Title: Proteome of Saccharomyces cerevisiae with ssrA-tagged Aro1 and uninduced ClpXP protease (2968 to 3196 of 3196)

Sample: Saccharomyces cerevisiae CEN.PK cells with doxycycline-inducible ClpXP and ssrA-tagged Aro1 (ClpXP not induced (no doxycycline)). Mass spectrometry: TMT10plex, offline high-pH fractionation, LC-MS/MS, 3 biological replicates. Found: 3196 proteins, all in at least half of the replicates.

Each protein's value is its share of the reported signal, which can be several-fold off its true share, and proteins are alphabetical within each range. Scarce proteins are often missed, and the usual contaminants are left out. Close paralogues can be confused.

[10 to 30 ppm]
ADH2 – Alcohol dehydrogenase 2 [P00331]
AGC1 – Mitochondrial aspartate-glutamate transporter AGC1 [Q12482]
AIM2 – Protein AIM2 [P39721]
AKR2 – Probable palmitoyltransferase AKR2 [Q12013]
APN2 – DNA-(apurinic or apyrimidinic site) endonuclease 2 [P38207]
ARG81 – Arginine metabolism regulation protein II [P05085]
ARI1 – NADPH-dependent aldehyde reductase ARI1 [P53111]
ARN1 – Siderophore iron transporter ARN1 [P38731]
ATG15 – Putative lipase ATG15 [P25641]
ATG21 – Autophagy-related protein 21 [Q02887]
ATG26 – Sterol 3-beta-glucosyltransferase [Q06321]
ATG42 – Vacuolar serine-type carboxypeptidase ATG42 [P38109]
ATP18 – ATP synthase subunit J, mitochondrial [P81450]
BIR1 – Chromosomal passenger complex protein BIR1 [P47134]
BPL1 – Biotin--protein ligase [P48445]
BRE2 – COMPASS component BRE2 [P43132]
BUD14 – Bud site selection protein 14 [P27637]
BUG1 – Binder of USO1 and GRH1 protein 1 [Q12191]
BYE1 – Transcription factor BYE1 [P36106]
CAP1 – F-actin-capping protein subunit alpha [P28495]
CDC10 – Cell division control protein 10 [P25342]
CDC23 – Anaphase-promoting complex subunit CDC23 [P16522]
CDC5 – Cell cycle serine/threonine-protein kinase CDC5/MSD2 [P32562]
CEG1 – mRNA-capping enzyme subunit alpha [Q01159]
CEM1 – 3-oxoacyl-[acyl-carrier-protein] synthase homolog [P39525]
CHS7 – Chitin synthase export chaperone [P38843]
CHZ1 – Histone H2A.Z-specific chaperone CHZ1 [P40019]
CLB4 – G2/mitotic-specific cyclin-4 [P24871]
CLP1 – mRNA cleavage and polyadenylation factor CLP1 [Q08685]
COQ4 – Ubiquinone biosynthesis protein COQ4, mitochondrial [O13525]
COS6 – Protein COS6 [P53344]
COX13 – Cytochrome c oxidase subunit 13, mitochondrial [P32799]
COX5B – Cytochrome c oxidase subunit 5B, mitochondrial [P00425]
CSH1 – Mannosyl phosphorylinositol ceramide synthase CSH1 [P38287]
CWC2 – Pre-mRNA-splicing factor CWC2 [Q12046]
CYK3 – Cytokinesis protein 3 [Q07533]
CYR1 – Adenylate cyclase [P08678]
DAK2 – Dihydroxyacetone kinase 2 [P43550]
DAL81 – Transcriptional activator protein DAL81 [P21657]
DGA1 – Diacylglycerol O-acyltransferase 1 [Q08650]
DIA1 – Protein DIA1 [P54005]
DIB1 – Spliceosomal protein DIB1 [Q06819]
DNA2 – DNA replication ATP-dependent helicase/nuclease DNA2 [P38859]
DSF2 – Protein DSF2 [P38213]
DUG2 – Probable di- and tripeptidase DUG2 [P38149]
ECM2 – Pre-mRNA-splicing factor SLT11 [P38241]
ECM30 – Protein ECM30 [Q06673]
ENV10 – SRP-independent targeting protein 2 [Q99382]
ERP4 – Protein ERP4 [Q12450]
ERV41 – ER-derived vesicles protein ERV41 [Q04651]
ESA1 – Histone acetyltransferase ESA1 [Q08649]
FAA2 – Long-chain-fatty-acid--CoA ligase 2 [P39518]
FAR8 – Factor arrest protein 8 [Q05040]
FLC1 – Flavin carrier protein 1 [Q08967]
FRE8 – Probable ferric reductase transmembrane component 8 [Q12209]
FUN19 – SWIRM domain-containing protein FUN19 [P28003]
FUS3 – Mitogen-activated protein kinase FUS3 [P16892]
GAB1 – GPI transamidase component GAB1 [P41733]
GTT1 – Glutathione S-transferase 1 [P40582]
HEM25 – Mitochondrial glycine transporter [Q07534]
HIR2 – Protein HIR2 [P32480]
HOG1 – Mitogen-activated protein kinase HOG1 [P32485]
HOT1 – High-osmolarity-induced transcription protein 1 [Q03213]
HOT13 – Helper of Tim protein 13 [P36078]
HSF1 – Heat shock transcription factor [P10961]
HUT1 – UDP-galactose transporter homolog 1 [Q12520]
IFH1 – Protein IFH1 [P39520]
INM2 – Inositol monophosphatase 2 [Q05533]
INP52 – Polyphosphatidylinositol phosphatase INP52 [P50942]
INP54 – Phosphatidylinositol 4,5-bisphosphate 5-phosphatase INP54 [Q08227]
IPT1 – Inositolphosphotransferase 1 [P38954]
IRC19 – Increased recombination centers protein 19 [Q07843]
ITR2 – Myo-inositol transporter 2 [P30606]
IZH2 – ADIPOR-like receptor IZH2 [Q12442]
JSN1 – Protein JSN1 [P47135]
KIP2 – Kinesin-like protein KIP2 [P28743]
KTD1 – Protein-toxin resistance protein KTD1 [P39548]
LEU5 – Mitochondrial carrier protein LEU5 [P38702]
LIN1 – Protein LIN1 [P38852]
MAD3 – Spindle assembly checkpoint component MAD3 [P47074]
MAL11 – General alpha-glucoside permease [P53048]
MCH1 – Probable transporter MCH1 [Q07376]
MEU1 – S-methyl-5'-thioadenosine phosphorylase [Q07938]
MNE1 – Protein MNE1 [P24720]
MNL2 – Putative endoplasmic reticulum mannosidase MNL2 [Q12205]
MOT3 – Transcriptional activator/repressor MOT3 [P54785]
MRC1 – Mediator of replication checkpoint protein 1 [P25588]
MRP1 – Small ribosomal subunit protein mS43 [P10662]
MRP49 – Large ribosomal subunit protein mL61 [P32388]
MRPL13 – Large ribosomal subunit protein mL50 [Q02204]
MRPL37 – Large ribosomal subunit protein mL54 [P36532]
MRPL38 – Large ribosomal subunit protein uL14m [P35996]
MRPS16 – Small ribosomal subunit protein bS16m [Q02608]
MSB1 – Morphogenesis-related protein MSB1 [P21339]
MSC2 – Probable zinc transporter MSC2 [Q03455]
MSO1 – Protein MSO1 [P53604]
MSS2 – Protein MSS2, mitochondrial [P40990]
MTC5 – Maintenance of telomere capping protein 5 [Q03897]
MUS81 – Crossover junction endonuclease MUS81 [Q04149]
NSE4 – Non-structural maintenance of chromosome element 4 [P43124]
NTC20 – Pre-mRNA-splicing factor NTC20 [P38302]
ORC4 – Origin recognition complex subunit 4 [P54791]
PAA1 – Polyamine N-acetyltransferase 1 [Q12447]
PCD1 – Peroxisomal coenzyme A diphosphatase 1, peroxisomal [Q12524]
PFA5 – Palmitoyltransferase PFA5 [Q03289]
PGS1 – CDP-diacylglycerol--glycerol-3-phosphate 3-phosphatidyltransferase [P25578]
PHB1 – Prohibitin-1 [P40961]
POL30 – Proliferating cell nuclear antigen [P15873]
PPH3 – Serine/threonine-protein phosphatase 4 catalytic subunit [P32345]
PRM8 – Pheromone-regulated membrane protein 8 [P53174]
PRS2 – Ribose-phosphate pyrophosphokinase 2 [P38620]
PSD1 – Phosphatidylserine decarboxylase proenzyme 1, mitochondrial [P39006]
PSP1 – Protein PSP1 [P50896]
PTC6 – [Pyruvate dehydrogenase [acetyl-transferring]]-phosphatase 2, mitochondrial [P25646]
PTP2 – Tyrosine-protein phosphatase 2 [P29461]
PUS6 – tRNA pseudouridine(31) synthase [P53294]
PXP1 – 2-hydroxyacyl-CoA lyase [P39994]
RAD50 – DNA repair protein RAD50 [P12753]
RAX1 – Bud site selection protein RAX1 [Q08760]
REX2 – Oligoribonuclease, mitochondrial [P54964]
RIM4 – Meiotic activator RIM4 [P38741]
RKM5 – Ribosomal lysine N-methyltransferase 5 [Q12367]
RMT2 – Protein arginine N-methyltransferase 2 [Q03305]
RPB11 – DNA-directed RNA polymerase II subunit RPB11 [P38902]
RRG1 – Required for respiratory growth protein 1, mitochondrial [Q12167]
RSM27 – Small ribosomal subunit protein mS33 [P53305]
RTC5 – Restriction of telomere capping protein 5 [Q12108]
RTG3 – Retrograde regulation protein 3 [P38165]
RTT109 – Histone acetyltransferase RTT109 [Q07794]
SAM35 – Sorting assembly machinery 35 kDa subunit [P14693]
SAY1 – Steryl acetyl hydrolase 1 [P53324]
SCM3 – Protein SCM3 [Q12334]
SDH4 – Succinate dehydrogenase [ubiquinone] cytochrome b small subunit, mitochondrial [P37298]
SEG2 – Eisosome protein SEG2 [P34250]
SER3 – D-3-phosphoglycerate dehydrogenase 1 [P40054]
SGS1 – ATP-dependent helicase SGS1 [P35187]
SHE9 – Sensitive to high expression protein 9, mitochondrial [Q04172]
SIL1 – Nucleotide exchange factor SIL1 [Q08199]
SIP1 – SNF1 protein kinase subunit beta-1 [P32578]
SIZ1 – E3 SUMO-protein ligase SIZ1 [Q04195]
SKG6 – Protein SKG6 [P32900]
SKP2 – F-box protein SKP2 [P42843]
SLF1 – Protein SLF1 [Q12034]
SLY1 – Protein SLY1 [P22213]
SMB1 – Small nuclear ribonucleoprotein-associated protein B [P40018]
SMI1 – Cell wall assembly regulator SMI1 [P32566]
SNF4 – 5'-AMP-activated protein kinase subunit gamma [P12904]
SNT309 – Pre-mRNA-splicing factor SNT309 [Q06091]
SPT23 – Protein SPT23 [P35210]
SSF2 – Ribosome biogenesis protein SSF2 [Q12153]
SSU1 – Sulfite efflux pump SSU1 [P41930]
TAF8 – Transcription initiation factor TFIID subunit 8 [Q03750]
TCB3 – Tricalbin-3 [Q03640]
TDA9 – Probable transcription factor TDA9 [Q04545]
TEL2 – Telomere length regulation protein TEL2 [P53038]
TFB2 – General transcription and DNA repair factor IIH subunit TFB2 [Q02939]
TFB3 – RNA polymerase II transcription factor B subunit 3 [Q03290]
THI80 – Thiamine pyrophosphokinase [P35202]
TPC1 – Mitochondrial thiamine pyrophosphate carrier 1 [P53257]
TPO4 – Polyamine transporter 4 [Q12256]
TY1B-MR1 – Transposon Ty1-MR1 Gag-Pol polyprotein [Q04214]
UBP12 – Ubiquitin carboxyl-terminal hydrolase 12 [P39538]
URC2 – Uracil catabolism protein 2 [Q04411]
VFA1 – VPS4-associated protein 1 [P40080]
VHR1 – Transcription factor VHR1 [P40522]
VTA1 – Vacuolar protein sorting-associated protein VTA1 [Q06263]
YBR220C – Uncharacterized membrane protein YBR220C [P38318]
YBR225W – Uncharacterized protein YBR225W [P38321]
YCR087C-A – UPF0743 protein YCR087C-A [P37263]
YDL144C – Uncharacterized protein YDL144C [Q07589]
YDR132C – Uncharacterized protein YDR132C [Q03900]
YEF1 – ATP-NADH kinase YEF1 [P32622]
YET2 – Endoplasmic reticulum transmembrane protein 2 [Q04210]
YGL039W – Putative uncharacterized oxidoreductase YGL039W [P53183]
YGR016W – Uncharacterized membrane protein YGR016W [P53209]
YGR122W – Uncharacterized protein YGR122W [P53272]
YLR278C – Uncharacterized transcriptional regulatory protein YLR278C [Q05854]
YLR283W – Uncharacterized protein YLR283W, mitochondrial [Q05867]
YML079W – Uncharacterized protein YML079W [Q03629]
YMR130W – Uncharacterized protein YMR130W [Q04223]
YMR160W – Uncharacterized protein YMR160W [Q03823]
YPK2 – Serine/threonine-protein kinase YPK2/YKR2 [P18961]
YPL071C – Uncharacterized protein YPL071C [Q02864]
YPS3 – Aspartic proteinase yapsin-3 [Q12303]
YSP3 – Subtilisin-like protease 3 [P25036]
ZRT1 – Zinc-regulated transporter 1 [P32804]

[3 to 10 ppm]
ACP1 – Acyl carrier protein, mitochondrial [P32463]
APC2 – Anaphase-promoting complex subunit 2 [Q12440]
APS2 – AP-2 complex subunit sigma [Q00381]
ARP7 – Actin-related protein 7 [Q12406]
ARV1 – Protein ARV1 [Q06541]
ATG9 – Autophagy-related protein 9 [Q12142]
ATP22 – Mitochondrial translation factor ATP22 [P50273]
BNA1 – 3-hydroxyanthranilate 3,4-dioxygenase [P47096]
CLD1 – Cardiolipin-specific deacylase 1, mitochondrial [P53264]
DOG2 – 2-deoxyglucose-6-phosphate phosphatase 2 [P38773]
DSS4 – Protein DSS4 [P32601]
DUO1 – DASH complex subunit DUO1 [P53168]
ERP5 – Protein ERP5 [P38819]
ERV15 – ER-derived vesicles protein ERV15 [P38312]
FAR3 – Factor arrest protein 3 [P46671]
FRE3 – Ferric reductase transmembrane component 3 [Q08905]
HAA1 – Transcriptional activator HAA1 [Q12753]
HIR1 – Protein HIR1 [P32479]
HTD2 – Hydroxyacyl-thioester dehydratase type 2, mitochondrial [P38790]
LEA1 – U2 small nuclear ribonucleoprotein A' [Q08963]
MRH4 – ATP-dependent RNA helicase MRH4, mitochondrial [P53166]
MTC6 – Maintenance of telomere capping protein 6 [P38849]
NUT2 – Mediator of RNA polymerase II transcription subunit 10 [Q06213]
OAF1 – Oleate-activated transcription factor 1 [P39720]
PLB2 – Lysophospholipase 2 [Q03674]
RAD26 – DNA repair and recombination protein RAD26 [P40352]
RBA50 – RNA polymerase II-associated protein RBA50 [Q04418]
RDL1 – Thiosulfate:glutathione sulfurtransferase [Q12305]
RDS2 – Regulator of drug sensitivity 2 [P19541]
RIT1 – tRNA A64-2'-O-ribosylphosphate transferase [P23796]
RPA12 – DNA-directed RNA polymerase I subunit RPA12 [P32529]
SIT1 – Siderophore iron transporter 1 [P39980]
SMP1 – Transcription factor SMP1 [P38128]
SPO71 – Prospore membrane adapter protein SPO71 [Q03868]
SPT20 – SAGA complex subunit SPT20 [P50875]
SSN8 – RNA polymerase II holoenzyme cyclin-like subunit [P47821]
TEL1 – Serine/threonine-protein kinase TEL1 [P38110]
TIM11 – ATP synthase subunit e, mitochondrial [P81449]
TRK1 – High-affinity potassium transport protein [P12685]
TUB2 – Tubulin beta chain [P02557]
VPS36 – Vacuolar protein-sorting-associated protein 36 [Q06696]
YBR197C – Uncharacterized protein YBR197C [P38306]
YJR096W – Uncharacterized oxidoreductase YJR096W [P47137]